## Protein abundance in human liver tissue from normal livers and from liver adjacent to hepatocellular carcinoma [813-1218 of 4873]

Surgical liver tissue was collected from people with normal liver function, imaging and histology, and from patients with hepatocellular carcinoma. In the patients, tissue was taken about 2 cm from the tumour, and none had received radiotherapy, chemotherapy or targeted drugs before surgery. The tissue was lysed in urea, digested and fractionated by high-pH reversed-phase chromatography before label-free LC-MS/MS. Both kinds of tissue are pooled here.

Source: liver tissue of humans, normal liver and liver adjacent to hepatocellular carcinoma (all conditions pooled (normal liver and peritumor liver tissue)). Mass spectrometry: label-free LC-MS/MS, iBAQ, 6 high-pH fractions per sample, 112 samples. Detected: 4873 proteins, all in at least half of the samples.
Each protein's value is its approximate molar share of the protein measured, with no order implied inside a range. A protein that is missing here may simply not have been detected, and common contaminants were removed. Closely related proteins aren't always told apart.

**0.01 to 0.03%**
A1BG Alpha-1B-glycoprotein
ABHD10 Palmitoyl-protein thioesterase ABHD10, mitochondrial
ACSM3 Acyl-coenzyme A synthetase ACSM3, mitochondrial
ACSS3 Acyl-CoA synthetase short-chain family member 3, mitochondrial
AFG3L2 Mitochondrial inner membrane m-AAA protease component AFG3L2
AHSG Alpha-2-HS-glycoprotein
ALG5 Dolichyl-phosphate beta-glucosyltransferase
AMACR Alpha-methylacyl-CoA racemase
AMBP Protein AMBP
AP2A1 AP-2 complex subunit alpha-1
AP2M1 AP-2 complex subunit mu
APEX1 DNA repair nuclease/redox regulator APEX1
APOC2 Apolipoprotein C-II
ARHGDIB Rho GDP-dissociation inhibitor 2
ARPC3 Actin-related protein 2/3 complex subunit 3
ARPC5 Actin-related protein 2/3 complex subunit 5
ATL3 Atlastin-3
ATP5PF ATP synthase peripheral stalk subunit F6, mitochondrial
BASP1 Brain acid soluble protein 1
BCKDHA 2-oxoisovalerate dehydrogenase subunit alpha, mitochondrial
BCKDHB 2-oxoisovalerate dehydrogenase subunit beta, mitochondrial
BDH2 Dehydrogenase/reductase SDR family member 6
BPHL Serine hydrolase BPHL
BST2 Bone marrow stromal antigen 2
C1QC Complement C1q subcomponent subunit C
CALD1 Caldesmon
CAPN1 Calpain-1 catalytic subunit
CBR4 3-oxoacyl-[acyl-carrier-protein] reductase
CCDC47 PAT complex subunit CCDC47
CD14 Monocyte differentiation antigen CD14
CD163 Scavenger receptor cysteine-rich type 1 protein M130
CD47 Leukocyte surface antigen CD47
CD63 CD63 antigen
CHCHD4 Mitochondrial intermembrane space import and assembly protein 40
CLEC4M C-type lectin domain family 4 member M
CLYBL Citramalyl-CoA lyase, mitochondrial
COL1A1 Collagen alpha-1(I) chain
COPB1 Coatomer subunit beta
COPB2 Coatomer subunit beta'
COPE Coatomer subunit epsilon
COPG1 Coatomer subunit gamma-1
COX20 Cytochrome c oxidase assembly protein COX20, mitochondrial
COX5B Cytochrome c oxidase subunit 5B, mitochondrial
COX6B1 Cytochrome c oxidase subunit 6B1
COX7A2L Cytochrome c oxidase subunit 7A2-like, mitochondrial
CSRP1 Cysteine and glycine-rich protein 1
CTNND1 Catenin delta-1
CYBA Cytochrome b-245 light chain
DAP3 Small ribosomal subunit protein mS29
DARS1 Aspartate--tRNA ligase, cytoplasmic
DBT Lipoamide acyltransferase component of branched-chain alpha-keto acid dehydrogenase complex, mitochondrial
DECR2 Peroxisomal 2,4-dienoyl-CoA reductase [(3E)-enoyl-CoA-producing]
DHTKD1 2-oxoadipate dehydrogenase complex component E1
DNAJB11 DnaJ homolog subfamily B member 11
DNPH1 5-hydroxymethyl-dUMP N-hydrolase
DPYSL2 Dihydropyrimidinase-related protein 2
DYNLL1 Dynein light chain 1, cytoplasmic
ECHDC1 Ethylmalonyl-CoA decarboxylase
ECHDC3 Enoyl-CoA hydratase domain-containing protein 3, mitochondrial
EIF2S1 Eukaryotic translation initiation factor 2 subunit 1
EIF2S3/EIF2S3B Eukaryotic translation initiation factor 2 subunit 3
EIF3L Eukaryotic translation initiation factor 3 subunit L
ELOB Elongin-B
ELOC Elongin-C
EML4 Echinoderm microtubule-associated protein-like 4
ERAP1 Endoplasmic reticulum aminopeptidase 1
ERG28 Ergosterol biosynthetic protein 28 homolog
ERLIN1 Erlin-1
ESYT1 Extended synaptotagmin-1
ETHE1 Persulfide dioxygenase ETHE1, mitochondrial
FAHD1 Oxaloacetate tautomerase FAHD1, mitochondrial
FERMT2 Fermitin family homolog 2
FHL1 Four and a half LIM domains protein 1
FKBP11 Peptidyl-prolyl cis-trans isomerase FKBP11
FLOT2 Flotillin-2
GALM Galactose mutarotase
GALT Galactose-1-phosphate uridylyltransferase
GCHFR GTP cyclohydrolase 1 feedback regulatory protein
GGH Gamma-glutamyl hydrolase
GLOD4 Glyoxalase domain-containing protein 4
GLYCTK Glycerate kinase
GNAS Guanine nucleotide-binding protein G(s) subunit alpha isoforms short
GNB2 Guanine nucleotide-binding protein G(I)/G(S)/G(T) subunit beta-2
GNG2 Guanine nucleotide-binding protein G(I)/G(S)/G(O) subunit gamma-2
GNPNAT1 Glucosamine 6-phosphate N-acetyltransferase
GSN Gelsolin
GSS Glutathione synthetase
GSTT1 Glutathione S-transferase theta-1
H1-0 Histone H1.0
HAL Histidine ammonia-lyase
HDHD3 Haloacid dehalogenase-like hydrolase domain-containing protein 3
HEBP2 Heme-binding protein 2
HNRNPA1/HNRNPA1L2 Heterogeneous nuclear ribonucleoprotein A1
HNRNPA3 Heterogeneous nuclear ribonucleoprotein A3
HNRNPF Heterogeneous nuclear ribonucleoprotein F
HNRNPH1 Heterogeneous nuclear ribonucleoprotein H
HNRNPL Heterogeneous nuclear ribonucleoprotein L
HNRNPU Heterogeneous nuclear ribonucleoprotein U
HRG Histidine-rich glycoprotein
HSDL2 Hydroxysteroid dehydrogenase-like protein 2
HSPA6/HSPA7 Heat shock 70 kDa protein 6
HSPG2 Basement membrane-specific heparan sulfate proteoglycan core protein
IARS2 Isoleucine--tRNA ligase, mitochondrial
IER3IP1 Immediate early response 3-interacting protein 1
IGHG3 Immunoglobulin heavy constant gamma 3
IGHM Immunoglobulin heavy constant mu
IGHV3-23 Immunoglobulin heavy variable 3-23
IGKV2D-28/IGKV2D-40 Immunoglobulin kappa variable 2D-28
IGKV3-20 Immunoglobulin kappa variable 3-20
ILF2 Interleukin enhancer-binding factor 2
ILVBL 2-hydroxyacyl-CoA lyase 2
JAGN1 Protein jagunal homolog 1
KMO Kynurenine 3-monooxygenase
KPNB1 Importin subunit beta-1
LACTB Serine beta-lactamase-like protein LACTB, mitochondrial
LACTB2 Endoribonuclease LACTB2
LDHD Probable D-lactate dehydrogenase, mitochondrial
LONP1 Lon protease homolog, mitochondrial
LRPPRC Leucine-rich PPR motif-containing protein, mitochondrial
LRRC59 Leucine-rich repeat-containing protein 59
LYZ Lysozyme C
MAGT1 Dolichyl-diphosphooligosaccharide--protein glycosyltransferase subunit MAGT1
MAL2 Protein MAL2
MBL2 Mannose-binding protein C
MCCC1 Methylcrotonoyl-CoA carboxylase subunit alpha, mitochondrial
MLYCD Malonyl-CoA decarboxylase, mitochondrial
MMAB Corrinoid adenosyltransferase MMAB
MOGS Mannosyl-oligosaccharide glucosidase
MT-CYB Cytochrome b
MYH14 Myosin-14
NAGK N-acetyl-D-glucosamine kinase
NCBP2AS2 Protein NCBP2AS2
NCL Nucleolin
NCLN BOS complex subunit NCLN
NDUFA3 NADH dehydrogenase [ubiquinone] 1 alpha subcomplex subunit 3
NDUFA5 NADH dehydrogenase [ubiquinone] 1 alpha subcomplex subunit 5
NDUFB10 NADH dehydrogenase [ubiquinone] 1 beta subcomplex subunit 10
NDUFB5 NADH dehydrogenase [ubiquinone] 1 beta subcomplex subunit 5, mitochondrial
NDUFS5 NADH dehydrogenase [ubiquinone] iron-sulfur protein 5
NFIB Nuclear factor 1 B-type
NME1 Nucleoside diphosphate kinase A
NQO2 Ribosyldihydronicotinamide dehydrogenase [quinone]
NSDHL Sterol-4-alpha-carboxylate 3-dehydrogenase, decarboxylating
PA2G4 Proliferation-associated protein 2G4
PCK1 Phosphoenolpyruvate carboxykinase, cytosolic [GTP]
PCYT2 Ethanolamine-phosphate cytidylyltransferase
PDCD6 Programmed cell death protein 6
PDHA1 Pyruvate dehydrogenase E1 component subunit alpha, somatic form, mitochondrial
PDHB Pyruvate dehydrogenase E1 component subunit beta, mitochondrial
PGLS 6-phosphogluconolactonase
PHYH Phytanoyl-CoA dioxygenase, peroxisomal
PITPNB Phosphatidylinositol transfer protein beta isoform
PPA1 Inorganic pyrophosphatase
PPP2CA Serine/threonine-protein phosphatase 2A catalytic subunit alpha isoform
PPP2R1A Serine/threonine-protein phosphatase 2A 65 kDa regulatory subunit A alpha isoform
PRKACA cAMP-dependent protein kinase catalytic subunit alpha
PRKAG1 5'-AMP-activated protein kinase subunit gamma-1
PRODH2 Hydroxyproline dehydrogenase
PRPS1 Ribose-phosphate pyrophosphokinase 1
PSMA1 Proteasome subunit alpha type-1
PSMB2 Proteasome subunit beta type-2
PSMB4 Proteasome subunit beta type-4
PSMB8 Proteasome subunit beta type-8
PSMD11 26S proteasome non-ATPase regulatory subunit 11
PSMD13 26S proteasome non-ATPase regulatory subunit 13
PSMD6 26S proteasome non-ATPase regulatory subunit 6
PSMD7 26S proteasome non-ATPase regulatory subunit 7
PTBP1 Polypyrimidine tract-binding protein 1
RAB10 Ras-related protein Rab-10
RAB1B Ras-related protein Rab-1B
RALB Ras-related protein Ral-B
RAP1A Ras-related protein Rap-1A
RARS1 Arginine--tRNA ligase, cytoplasmic
RBP5 Retinol-binding protein 5
RMDN2 Regulator of microtubule dynamics protein 2
RPL10 Large ribosomal subunit protein uL16
RPL13 Large ribosomal subunit protein eL13
RPL13A Large ribosomal subunit protein uL13
RPL17 Large ribosomal subunit protein uL22
RPL27 Large ribosomal subunit protein eL27
RPL27A Large ribosomal subunit protein uL15
RPL29 Large ribosomal subunit protein eL29
RPL3 Large ribosomal subunit protein uL3
RPL30 Large ribosomal subunit protein eL30
RPL7A Large ribosomal subunit protein eL8
RPL9 Large ribosomal subunit protein uL6
RPS10/RPS10P5 Small ribosomal subunit protein eS10
RPS13 Small ribosomal subunit protein uS15
RPS16 Small ribosomal subunit protein uS9
RPS17 Small ribosomal subunit protein eS17
RPS18 Small ribosomal subunit protein uS13
RPS2 Small ribosomal subunit protein uS5
RPS27 Small ribosomal subunit protein eS27
RPS29 Small ribosomal subunit protein uS14
S100A11 Protein S100-A11
SACM1L Phosphatidylinositol-3-phosphatase SAC1
SAMHD1 Deoxynucleoside triphosphate triphosphohydrolase SAMHD1
SAMM50 Sorting and assembly machinery component 50 homolog
SAT2 Thialysine N-epsilon-acetyltransferase
SEC31A Protein transport protein Sec31A
SEPTIN7 Septin-7
SERPINA3 Alpha-1-antichymotrypsin
SERPINC1 Antithrombin-III
SFPQ Splicing factor, proline- and glutamine-rich
SFXN3 Sideroflexin-3
SLC38A3 Sodium-coupled neutral amino acid transporter 3
SLCO1B1 Solute carrier organic anion transporter family member 1B1
SNX2 Sorting nexin-2
STAT1 Signal transducer and activator of transcription 1-alpha/beta
STOML2 Stomatin-like protein 2, mitochondrial
SUB1 Activated RNA polymerase II transcriptional coactivator p15
SUOX Sulfite oxidase, mitochondrial
TAGLN2 Transgelin-2
TMCO1 Calcium load-activated calcium channel
TMED4 Transmembrane emp24 domain-containing protein 4
TMEM120A Transmembrane protein 120A
TMEM167A Protein kish-A
TMEM33 Transmembrane protein 33
TMEM97 Sigma intracellular receptor 2
TOMM22 Mitochondrial import receptor subunit TOM22 homolog
TPMT Thiopurine S-methyltransferase
TRAP1 Heat shock protein 75 kDa, mitochondrial
TSPO Translocator protein
TUBA1C Tubulin alpha-1C chain
TUBA4A Tubulin alpha-4A chain
TUBB8 Tubulin beta-8 chain
TXNRD2 Thioredoxin reductase 2, mitochondrial
UBE2D3 Ubiquitin-conjugating enzyme E2 D3
UBE2N Ubiquitin-conjugating enzyme E2 N
UCHL3 Ubiquitin carboxyl-terminal hydrolase isozyme L3
UGGT1 UDP-glucose:glycoprotein glucosyltransferase 1
UQCRB Cytochrome b-c1 complex subunit 7
USO1 General vesicular transport factor p115
VAMP3 Vesicle-associated membrane protein 3
VAPB Vesicle-associated membrane protein-associated protein B/C
VPS29 Vacuolar protein sorting-associated protein 29
VPS35 Vacuolar protein sorting-associated protein 35
VSNL1 Visinin-like protein 1
XRCC5 X-ray repair cross-complementing protein 5
XRCC6 X-ray repair cross-complementing protein 6
YIPF5 Protein YIPF5
YWHAH 14-3-3 protein eta

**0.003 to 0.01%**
AARS1 Alanine--tRNA ligase, cytoplasmic
ACSS2 Acetyl-coenzyme A synthetase, cytoplasmic
AIG1 Androgen-induced gene 1 protein
ALDOC Fructose-bisphosphate aldolase C
ANXA11 Annexin A11
APOB Apolipoprotein B-100
APOO MICOS complex subunit MIC26
APOOL MICOS complex subunit MIC27
ARCN1 Coatomer subunit delta
ASPH Aspartyl/asparaginyl beta-hydroxylase
ATP5F1EP2/ATP5F1E ATP synthase subunit epsilon-like protein, mitochondrial
AZGP1 Zinc-alpha-2-glycoprotein
BCKDK Branched-chain alpha-ketoacid dehydrogenase kinase
C9 Complement component C9
CAND1 Cullin-associated NEDD8-dissociated protein 1
CAVIN1 Caveolae-associated protein 1
CDC37 Hsp90 co-chaperone Cdc37
CDH1 Cadherin-1
CDIPT CDP-diacylglycerol--inositol 3-phosphatidyltransferase
CFB Complement factor B
CHCHD3 MICOS complex subunit MIC19
CHDH Choline dehydrogenase, mitochondrial
COQ9 Ubiquinone biosynthesis protein COQ9, mitochondrial
CORO1B Coronin-1B
COTL1 Coactosin-like protein
CYP20A1 Cytochrome P450 20A1
CYP2B6 Cytochrome P450 2B6
CYP4F11 Cytochrome P450 4F11
DDB1 DNA damage-binding protein 1
DDX17 Probable ATP-dependent RNA helicase DDX17
DHRS3 Short-chain dehydrogenase/reductase 3
DHX9 ATP-dependent RNA helicase A
DIABLO Diablo IAP-binding mitochondrial protein
DNAJA1 DnaJ homolog subfamily A member 1
DUSP3 Dual specificity protein phosphatase 3
EIF3B Eukaryotic translation initiation factor 3 subunit B
EIF3E Eukaryotic translation initiation factor 3 subunit E
EIF3F Eukaryotic translation initiation factor 3 subunit F
EIF3I Eukaryotic translation initiation factor 3 subunit I
EIF4A2 Eukaryotic initiation factor 4A-II
ELANE Neutrophil elastase
F2 Prothrombin
F9 Coagulation factor IX
FCGRT IgG receptor FcRn large subunit p51
FECH Ferrochelatase, mitochondrial
GAA Lysosomal alpha-glucosidase
GBP1 Guanylate-binding protein 1
GCLC Glutamate--cysteine ligase catalytic subunit
GFUS GDP-L-fucose synthase
GLRX Glutaredoxin-1
GLYATL1 Glycine N-acyltransferase-like protein 1
GNA11 Guanine nucleotide-binding protein subunit alpha-11
GPX4 Phospholipid hydroperoxide glutathione peroxidase GPX4
H2AZ2/H2AZ1 Histone H2A.V
HEBP1 Heme-binding protein 1
HIGD1A/HIGD1C HIG1 domain family member 1A, mitochondrial
HLA-DPA1 HLA class II histocompatibility antigen, DP alpha 1 chain
HM13 Signal peptide peptidase
HMGB2 High mobility group protein B2
HMGN4 High mobility group nucleosome-binding domain-containing protein 4
HNRNPM Heterogeneous nuclear ribonucleoprotein M
HOGA1 4-hydroxy-2-oxoglutarate aldolase, mitochondrial
HPCAL1 Hippocalcin-like protein 1
HPGD 15-hydroxyprostaglandin dehydrogenase [NAD(+)]
HPRT1 Hypoxanthine-guanine phosphoribosyltransferase
HTATIP2 Protein HTATIP2
IDI1 Isopentenyl-diphosphate Delta-isomerase 1
ILF3 Interleukin enhancer-binding factor 3
ILK Scaffold protein ILK
IQGAP1 Ras GTPase-activating-like protein IQGAP1
JUP Junction plakoglobin
KRT19 Keratin, type I cytoskeletal 19
KRT7 Keratin, type II cytoskeletal 7
LAMP2 Lysosome-associated membrane glycoprotein 2
LGALS3BP Galectin-3-binding protein
LIMS1 LIM and senescent cell antigen-like-containing domain protein 1
LMNB2 Lamin-B2
LYPLAL1 Lysophospholipase-like protein 1
MAGOH Protein mago nashi homolog
MAT2A S-adenosylmethionine synthase isoform type-2
MRC1 Macrophage mannose receptor 1
MSRA Mitochondrial peptide methionine sulfoxide reductase
MT2A/MT1X/MT1G/… Metallothionein-2
MTDH Protein LYRIC
MTX2 Metaxin-2
MVK Mevalonate kinase
MYH11 Myosin-11
MYL3 Myosin light chain 3
MYO1C Unconventional myosin-Ic
NDRG1 Protein NDRG1
NDUFB11 NADH dehydrogenase [ubiquinone] 1 beta subcomplex subunit 11, mitochondrial
NDUFS7 NADH dehydrogenase [ubiquinone] iron-sulfur protein 7, mitochondrial
NDUFV2 NADH dehydrogenase [ubiquinone] flavoprotein 2, mitochondrial
NIT1 Deaminated glutathione amidase
NONO Non-POU domain-containing octamer-binding protein
NUTF2 Nuclear transport factor 2
OPLAH 5-oxoprolinase
OTUB1 Ubiquitin thioesterase OTUB1
PAPSS2 Bifunctional 3'-phosphoadenosine 5'-phosphosulfate synthase 2
PCMT1 Protein-L-isoaspartate(D-aspartate) O-methyltransferase
PDCD6IP Programmed cell death 6-interacting protein
PDGFRB Platelet-derived growth factor receptor beta
PDXK Pyridoxal kinase
PEPD Xaa-Pro dipeptidase
PGAM5 Serine/threonine-protein phosphatase PGAM5, mitochondrial
PGM2 Phosphopentomutase
PKM Pyruvate kinase PKM
PMPCB Mitochondrial-processing peptidase subunit beta
POTEE/POTEF POTE ankyrin domain family member E
PPT1 Palmitoyl-protein thioesterase 1
PSMA2 Proteasome subunit alpha type-2
PSMB5 Proteasome subunit beta type-5
PSMB6 Proteasome subunit beta type-6
PSMC2 26S proteasome regulatory subunit 7
PURA Transcriptional activator protein Pur-alpha
RALA Ras-related protein Ral-A
RBKS Ribokinase
RDX Radixin
RETSAT All-trans-retinol 13,14-reductase
RNPEP Aminopeptidase B
RPL28 Large ribosomal subunit protein eL28
RPL35A Large ribosomal subunit protein eL33
RPL36 Large ribosomal subunit protein eL36
RPL36AL Ribosomal protein eL42-like
RPL8 Large ribosomal subunit protein uL2
RPS20 Small ribosomal subunit protein uS10
RPS23 Small ribosomal subunit protein uS12
RPS24 Small ribosomal subunit protein eS24
RPS27L Ribosomal protein eS27-like
SAR1A Small COPII coat GTPase SAR1A
SARS1 Serine--tRNA ligase, cytoplasmic
SCAMP2 Secretory carrier-associated membrane protein 2
SCARB1 Scavenger receptor class B member 1
SDC1 Syndecan-1
SDHD Succinate dehydrogenase [ubiquinone] cytochrome b small subunit, mitochondrial
SEC63 Translocation protein SEC63 homolog
SEPTIN11 Septin-11
SEPTIN2 Septin-2
SERPINH1 Serpin H1
SLC16A1 Monocarboxylate transporter 1
SNRPA U1 small nuclear ribonucleoprotein A
SNRPD2 Small nuclear ribonucleoprotein Sm D2
SRSF6 Serine/arginine-rich splicing factor 6
ST6GAL1 Beta-galactoside alpha-2,6-sialyltransferase 1
STAT3 Signal transducer and activator of transcription 3
STBD1 Starch-binding domain-containing protein 1
STEAP4 Metalloreductase STEAP4
SYNCRIP Heterogeneous nuclear ribonucleoprotein Q
SYNGR2 Synaptogyrin-2
TAGLN Transgelin
TAPBP Tapasin
TARS1 Threonine--tRNA ligase 1, cytoplasmic
TBL2 Transducin beta-like protein 2
THY1 Thy-1 membrane glycoprotein
TM9SF2 Transmembrane 9 superfamily member 2
TMED1 Transmembrane emp24 domain-containing protein 1
TMX1 Thioredoxin-related transmembrane protein 1
TPP2 Tripeptidyl-peptidase 2
TRAM1 Translocating chain-associated membrane protein 1
TSPAN9 Tetraspanin-9
TTC36 Tetratricopeptide repeat protein 36
UBE2V1 Ubiquitin-conjugating enzyme E2 variant 1
VAMP8 Vesicle-associated membrane protein 8
XDH Xanthine dehydrogenase/oxidase